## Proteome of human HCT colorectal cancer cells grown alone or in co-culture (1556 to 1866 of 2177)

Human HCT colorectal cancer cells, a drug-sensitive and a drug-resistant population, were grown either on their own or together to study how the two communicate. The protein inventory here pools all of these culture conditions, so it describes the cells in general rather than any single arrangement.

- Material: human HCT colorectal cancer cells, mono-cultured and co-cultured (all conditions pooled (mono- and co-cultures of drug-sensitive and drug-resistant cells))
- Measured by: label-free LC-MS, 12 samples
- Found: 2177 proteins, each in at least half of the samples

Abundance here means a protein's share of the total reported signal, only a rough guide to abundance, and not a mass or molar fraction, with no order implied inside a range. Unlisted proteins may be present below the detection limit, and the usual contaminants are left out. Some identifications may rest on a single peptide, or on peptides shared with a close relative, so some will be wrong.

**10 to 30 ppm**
ACBD5 (Acyl-CoA-binding domain-containing protein 5); ACO2 (Aconitate hydratase, mitochondrial); ACOT13 (Acyl-coenzyme A thioesterase 13); ACOT9 (Acyl-coenzyme A thioesterase 9, mitochondrial); ACTL6A (Actin-like protein 6A); ADISSP (Adipose-secreted signaling protein); ADPRS (ADP-ribosylhydrolase ARH3); AGPS (Alkyldihydroxyacetonephosphate synthase, peroxisomal); AHCYL1 (S-adenosylhomocysteine hydrolase-like protein 1).
AIP (Peptidylprolyl isomerase); AK3 (GTP:AMP phosphotransferase AK3, mitochondrial); AKR7A2 (Aflatoxin B1 aldehyde reductase member 2); AP1S3 (AP-1 complex subunit sigma-3); AP3D1 (AP-3 complex subunit delta-1); AP3M1 (AP-3 complex subunit mu-1); APOO (MICOS complex subunit MIC26); ARFGAP1 (ADP-ribosylation factor GTPase-activating protein 1); ARHGEF1 (Rho guanine nucleotide exchange factor 1).
ARHGEF9 (Rho guanine nucleotide exchange factor 9); ARL3 (ADP-ribosylation factor-like protein 3); ARL8A (ADP-ribosylation factor-like protein 8A); ATAD3A (ATPase family AAA domain-containing protein 3A); ATP5PF (ATP synthase peripheral stalk subunit F6, mitochondrial); BCAT2 (Branched-chain-amino-acid aminotransferase); C8orf82 (UPF0598 protein C8orf82); CARHSP1 (Calcium-regulated heat-stable protein 1); CARM1 (Histone-arginine methyltransferase CARM1).
CD59 (CD59 glycoprotein); CELF1 (CUGBP Elav-like family member 1); CENPV (Centromere protein V); CHD4 (DNA helicase); CHERP (Calcium homeostasis endoplasmic reticulum protein); CHMP1A (Charged multivesicular body protein 1a); CLPX (ATP-dependent clpX-like chaperone, mitochondrial); COPG2 (Coatomer subunit gamma-2); COPS5 (COP9 signalosome complex subunit 5).
CPT1A (Carnitine O-palmitoyltransferase 1, liver isoform); CTSA (Lysosomal protective protein); CTSC (Cathepsin C); CTSZ (Cathepsin Z); CUL4B (Cullin-4B); CUTA (Protein CutA); CYP51A1 (Lanosterol 14-alpha demethylase); DAD1 (Dolichyl-diphosphooligosaccharide--protein glycosyltransferase subunit DAD1); DAP3 (28S ribosomal protein S29, mitochondrial).
DCTN1 (Dynactin subunit 1); DDAH1 (N(G),N(G)-dimethylarginine dimethylaminohydrolase 1); DDX60 (Probable ATP-dependent RNA helicase DDX60); DHRS7 (Dehydrogenase/reductase SDR family member 7); DNAH8 (Dynein axonemal heavy chain 8); DR1 (Protein Dr1); DRAP1 (Dr1-associated corepressor); DSG2 (Desmoglein-2); ELAC2 (ElaC homolog protein 2).
EMD (Emerin); ENY2 (Transcription and mRNA export factor ENY2); ESRP1 (Epithelial-splicing regulatory protein 1); EXOSC2 (Exosome complex component RRP4); EXOSC5 (Exosome complex component RRP46); F11R (Junctional adhesion molecule A); FAF2 (FAS-associated factor 2); FAM120A (Constitutive coactivator of PPAR-gamma-like protein 1); FAM98B (Protein FAM98B).
FLII (Protein flightless-1 homolog); FMR1 (Synaptic functional regulator FMR1); GADD45GIP1 (Large ribosomal subunit protein mL64); GDF15 (Growth/differentiation factor 15); GGH (Gamma-glutamyl hydrolase); GMPPA (Mannose-1-phosphate guanylyltransferase regulatory subunit alpha); GNG12 (Guanine nucleotide-binding protein G(I)/G(S)/G(O) subunit gamma-12); GNPNAT1 (Glucosamine 6-phosphate N-acetyltransferase); GOLPH3 (Golgi phosphoprotein 3).
GPS1 (COP9 signalosome complex subunit 1); GPX1 (Glutathione peroxidase 1); GTF2F2 (General transcription factor IIF subunit 2); HAT1 (Histone acetyltransferase type B catalytic subunit); HDAC1 (Histone deacetylase 1); HEXIM1 (Protein HEXIM1); HIBADH (3-hydroxyisobutyrate dehydrogenase, mitochondrial); HOXC13 (Homeobox protein Hox-C13); HSPA14 (Heat shock 70 kDa protein 14).
HSPA1L (Heat shock 70 kDa protein 1-like); HSPB11 (Chromosome 1 open reading frame 41, isoform CRA_b); HTATSF1 (17S U2 SnRNP complex component HTATSF1); HTRA2 (Serine protease HTRA2, mitochondrial); IDH3G (Isocitrate dehydrogenase); IFITM3 (Interferon-induced transmembrane protein 3); IGF2BP2 (Insulin-like growth factor 2 mRNA-binding protein 2); IPO11 (Importin-11); IPO4 (Importin-4).
IQCD (Dynein regulatory complex protein 10); ISCU (Iron-sulfur cluster assembly enzyme ISCU, mitochondrial); LAMTOR3 (Ragulator complex protein LAMTOR3); LRRC9 (Leucine-rich repeat-containing protein 9); LSM12 (Protein LSM12 homolog); LSM2 (U6 snRNA-associated Sm-like protein LSm2); LSM5 (U6 snRNA-associated Sm-like protein LSm5); LSR (Lipolysis-stimulated lipoprotein receptor); MAP4K4 (Mitogen-activated protein kinase kinase kinase kinase 4).
MAP7 (Ensconsin); MAPK1IP1L (MAPK-interacting and spindle-stabilizing protein-like); MCTS1 (Malignant T-cell-amplified sequence 1); MRPL16 (Large ribosomal subunit protein uL16m); MRPL39 (39S ribosomal protein L39, mitochondrial); MRPS7 (28S ribosomal protein S7, mitochondrial); MSI2 (RNA-binding protein Musashi homolog 2); MTA2 (Metastasis-associated protein MTA2); MTDH (Protein LYRIC).
MTSS1 (Protein MTSS 1); MYO1B (Unconventional myosin-Ib); NAP1L2 (Nucleosome assembly protein 1-like 2); NDRG3 (N-myc downstream-regulated gene 3 protein); NDUFA4 (Cytochrome c oxidase subunit NDUFA4); NDUFA8 (NADH dehydrogenase [ubiquinone] 1 alpha subcomplex subunit 8); NDUFB9 (Complex I-B22); NDUFS5 (NADH dehydrogenase [ubiquinone] iron-sulfur protein 5); NGDN (Neuroguidin).
NMD3 (60S ribosomal export protein NMD3); NOB1 (RNA-binding protein NOB1); NOSIP (E3 ubiquitin-protein ligase NOSIP); NUCB1 (Nucleobindin-1); NUP107 (Nuclear pore complex protein Nup107); NUP50 (Nuclear pore complex protein Nup50); OTUD6B (Ubiquitinyl hydrolase 1); PCBD1 (Pterin-4-alpha-carbinolamine dehydratase); PDIA5 (Protein disulfide-isomerase A5).
PDLIM7 (PDZ and LIM domain protein 7); PEA15 (Astrocytic phosphoprotein PEA-15); PIN1 (Peptidyl-prolyl cis-trans isomerase NIMA-interacting 1); PLEKHA2 (Pleckstrin homology domain-containing family A member 2); PMPCA (Mitochondrial-processing peptidase subunit alpha); POLR2B (DNA-directed RNA polymerase subunit beta); POP1 (Ribonucleases P/MRP protein subunit POP1); PPAN-P2RY11 (HCG2039996); PPIL1 (Peptidyl-prolyl cis-trans isomerase-like 1).
PPP1R7 (Protein phosphatase 1 regulatory subunit 7); PPP4R2 (Serine/threonine-protein phosphatase 4 regulatory subunit 2); PPP6C (Serine/threonine-protein phosphatase 6 catalytic subunit); PQBP1 (Polyglutamine-binding protein 1); PRPF31 (Pre-mRNA-processing factor 31); PRPF4 (U4/U6 small nuclear ribonucleoprotein Prp4); PSMD10 (26S proteasome non-ATPase regulatory subunit 10); PSPH (O-phosphoserine phosphohydrolase); PUS7 (Pseudouridylate synthase 7 homolog).
PWP2 (Periodic tryptophan protein 2 homolog); PYCR2 (Pyrroline-5-carboxylate reductase 2); QDPR (Dihydropteridine reductase); RAB1B (Ras-related protein Rab-1B); RABGGTA (Geranylgeranyl transferase type-2 subunit alpha); RAE1 (Rae1 protein homolog); RANBP2 (E3 SUMO-protein ligase RanBP2); RANBP3 (Ran-binding protein 3); RAP1B (Ras-related protein Rap-1b).
RBM28 (RNA-binding protein 28); RER1 (Protein RER1); RGS10 (Regulator of G-protein signaling 10); RNF2 (E3 ubiquitin-protein ligase RING2); RNMT (mRNA (guanine-N(7))-methyltransferase); RPL7L1 (60S ribosomal protein L7-like 1); RPRD1B (Regulation of nuclear pre-mRNA domain-containing protein 1B); RRM2B (Ribonucleoside-diphosphate reductase subunit M2 B); RRP12 (RRP12-like protein).
RTCA (RNA 3'-terminal phosphate cyclase); S100A8 (Protein S100-A8); SAMHD1 (Deoxynucleoside triphosphate triphosphohydrolase SAMHD1); SCFD1 (Sec1 family domain-containing protein 1); SCRN1 (Secernin-1); SDHC (Succinate dehydrogenase cytochrome b560 subunit, mitochondrial); SEC24C (Protein transport protein Sec24C); SF3B4 (Splicing factor 3B subunit 4); SF3B6 (Splicing factor 3B subunit 6).
SH3KBP1 (SH3 domain-containing kinase-binding protein 1); SKP2 (S-phase kinase-associated protein 2); SLC25A1 (Tricarboxylate transport protein, mitochondrial); SNRPC (U1 small nuclear ribonucleoprotein C); SNW1 (SNW domain-containing protein 1); SNX2 (Sorting nexin-2); SNX6 (Sorting nexin-6); SP100 (Nuclear autoantigen Sp-100); SQOR (Sulfide:quinone oxidoreductase, mitochondrial).
SRXN1 (Sulfiredoxin-1); STK24 (Serine/threonine-protein kinase 24); SYPL1 (Synaptophysin-like protein 1); TGOLN2 (Trans-Golgi network integral membrane protein 2); TK1 (Thymidine kinase, cytosolic); TKFC (Triokinase/FMN cyclase); TSFM (Elongation factor Ts, mitochondrial); TSNAX-DISC1 (Disrupted in schizophrenia 1 isoform 47); TUBB4A (Tubulin beta-4A chain).
TWF1 (Twinfilin-1); TXNDC12 (Thioredoxin domain-containing protein 12); UBE2C (Ubiquitin-conjugating enzyme E2 C); UBE2O ((E3-independent) E2 ubiquitin-conjugating enzyme); UBR4 (E3 ubiquitin-protein ligase UBR4); UBTF (Nucleolar transcription factor 1); UCHL3 (Ubiquitin carboxyl-terminal hydrolase isozyme L3); UCHL5 (Ubiquitin carboxyl-terminal hydrolase isozyme L5); UFC1 (Ubiquitin-fold modifier-conjugating enzyme 1).
UFM1 (Ubiquitin-fold modifier 1); UQCR10 (Cytochrome b-c1 complex subunit 9); UQCRB (Cytochrome b-c1 complex subunit 7); USP10 (Ubiquitin carboxyl-terminal hydrolase 10); UTP14A (U3 small nucleolar RNA-associated protein 14 homolog A); VPS28 (Vacuolar protein sorting-associated protein 28 homolog); VTA1 (Chromosome 6 open reading frame 55, isoform CRA_b); WASF2 (Actin-binding protein WASF2); WDR33 (pre-mRNA 3' end processing protein WDR33).
WDR82 (WD repeat-containing protein 82); XRCC1 (DNA repair protein XRCC1); ZNG1C (Zinc-regulated GTPase metalloprotein activator 1C).

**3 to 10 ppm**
ABCD3 (ATP-binding cassette sub-family D member 3); ABCF3 (ATP-binding cassette sub-family F member 3); ACADS (Short-chain-specific acyl-CoA dehydrogenase, mitochondrial); AGO2 (Protein argonaute-2); AKAP8L (A-kinase anchor protein 8-like); AP1M2 (AP-1 complex subunit mu-2); ARFIP1 (Arfaptin-1); ARFIP2 (Arfaptin-2); ASCC1 (Activating signal cointegrator 1 complex subunit 1); ATL3 (Atlastin-3); BAX (Apoptosis regulator BAX); BRD4 (Bromodomain-containing protein 4); BYSL (Bystin); CALB2 (Calretinin); CCDC12 (Coiled-coil domain-containing protein 12); CDC123 (Cell division cycle protein 123 homolog); CHMP4A (Charged multivesicular body protein 4a); CIAO2B (Cytosolic iron-sulfur assembly component 2B); COA4 (Cytochrome c oxidase assembly factor 4 homolog, mitochondrial); COPS3 (COP9 signalosome complex subunit 3); CPNE7 (Copine-7); CRYZ (Quinone oxidoreductase); DNAH1 (Dynein axonemal heavy chain 1); DRG2 (Developmentally-regulated GTP-binding protein 2).
DYNC1LI2 (Cytoplasmic dynein 1 light intermediate chain 2); ELP3 (Elongator complex protein 3); ENAH (Protein enabled homolog); EPHA2 (Ephrin type-A receptor 2); FCF1 (rRNA-processing protein FCF1 homolog); FILIP1L (Filamin A-interacting protein 1-like); FXR2 (RNA-binding protein FXR2); GAPVD1 (GTPase-activating protein and VPS9 domain-containing protein 1); GEMIN5 (Gem-associated protein 5); GPRC5A (Retinoic acid-induced protein 3); GRN (Progranulin); HAGH (Hydroxyacylglutathione hydrolase, mitochondrial); HECTD1 (E3 ubiquitin-protein ligase HECTD1); HGS (Hepatocyte growth factor-regulated tyrosine kinase substrate); HIBCH (3-hydroxyisobutyryl-CoA hydrolase, mitochondrial); IGBP1 (Immunoglobulin-binding protein 1); Internal[2] (Control 3-Phospho); IPO9 (Importin-9); ISOC1 (Isochorismatase domain-containing protein 1); LAMTOR5 (Late endosomal/lysosomal adaptor and MAPK and MTOR activator 5); LANCL1 (Glutathione S-transferase LANCL1); LIN7C (Protein lin-7 homolog C); MAN2B1 (Lysosomal alpha-mannosidase); MAPT (Microtubule-associated protein).
MBNL1 (Muscleblind-like protein 1); MCIDAS (Multicilin); MISP (Mitotic interactor and substrate of PLK1); MMTAG2 (Multiple myeloma tumor-associated protein 2); MRPL19 (Large ribosomal subunit protein bL19m); MRPL28 (39S ribosomal protein L28, mitochondrial); MRPL43 (39S ribosomal protein L43, mitochondrial); MRPL49 (Large ribosomal subunit protein mL49); MRPL50 (Large ribosomal subunit protein mL50); MRPS27 (28S ribosomal protein S27, mitochondrial); MSH2 (DNA mismatch repair protein Msh2); MTX1 (Metaxin-1); MYH10 (Myosin-10); NAPA (Alpha-soluble NSF attachment protein); NDUFA13 (NADH dehydrogenase [ubiquinone] 1 alpha subcomplex subunit 13); NDUFA6 (Complex I-B14); NDUFS4 (NADH dehydrogenase [ubiquinone] iron-sulfur protein 4, mitochondrial); NENF (Neudesin); NOL7 (Nucleolar protein 7); NRAS (GTPase NRas); NSDHL (Sterol-4-alpha-carboxylate 3-dehydrogenase, decarboxylating); NUBP1 (Cytosolic Fe-S cluster assembly factor NUBP1); NUDCD2 (NudC domain-containing protein 2); NUP160 (Nuclear pore complex protein Nup160).
NUP85 (Nuclear pore complex protein Nup85); OXCT1 (Succinyl-CoA:3-ketoacid coenzyme A transferase 1, mitochondrial); PDCD2L (Programmed cell death protein 2-like); PEAK1 (Inactive tyrosine-protein kinase PEAK1); PKD1 (Polycystin-1); PPP2R5D (Serine/threonine-protein phosphatase 2A 56 kDa regulatory subunit); PPP4C (Serine/threonine-protein phosphatase 4 catalytic subunit); PTRHD1 (Putative peptidyl-tRNA hydrolase PTRHD1); RPP30 (Ribonuclease P protein subunit p30); SART1 (U4/U6.U5 tri-snRNP-associated protein 1); SCD (Stearoyl-CoA desaturase); SEC11A (Signal peptidase complex catalytic subunit SEC11); SEC22B (SEC22 vesicle-trafficking protein homolog B); SH3GL1 (Endophilin-A2); SIAE (Sialate O-acetylesterase); SMNDC1 (Survival of motor neuron-related-splicing factor 30); STT3A (Dolichyl-diphosphooligosaccharide--protein glycosyltransferase subunit STT3A); TATDN1 (Putative deoxyribonuclease TATDN1); TBC1D4 (TBC1 domain family member 4); TIMM8A (Mitochondrial import inner membrane translocase subunit Tim8 A); TM9SF3 (Transmembrane 9 superfamily member); TMCC3 (Transmembrane and coiled-coil domain family 3, isoform CRA_c); TMEM11 (Transmembrane protein 11, mitochondrial); TRIM16 (Tripartite motif-containing protein 16).
U3KQP1 (Asparagine synthetase domain-containing protein 1); UBE2H (Ubiquitin-conjugating enzyme E2 H); UQCC1 (Ubiquinol-cytochrome c reductase complex assembly factor 1); UQCRFS1P1 (Putative cytochrome b-c1 complex subunit Rieske-like protein 1); YIPF6 (Protein YIPF6).